Sus scrofa SLC25A42 – solute carrier family 25 member 42

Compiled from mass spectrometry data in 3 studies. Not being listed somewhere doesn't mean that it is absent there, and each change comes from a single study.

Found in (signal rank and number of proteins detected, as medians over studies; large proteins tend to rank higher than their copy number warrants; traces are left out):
- longissimus dorsi muscle [rank 1800 of 5100 (1 study)]
- caudate nucleus [rank 3300 of 5100 (1 study)]
- liver [rank 3900 of 5600 (1 study)]

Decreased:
- 6 months vs 0 months old, large-body Lijiang pigs — longissimus dorsi muscle of large-body Lijiang pigs — 2.8-fold (n=3)
- 6 months vs 0 months old, small-body Lijiang pigs — longissimus dorsi muscle of small-body Lijiang pigs — 2.7-fold (n=3)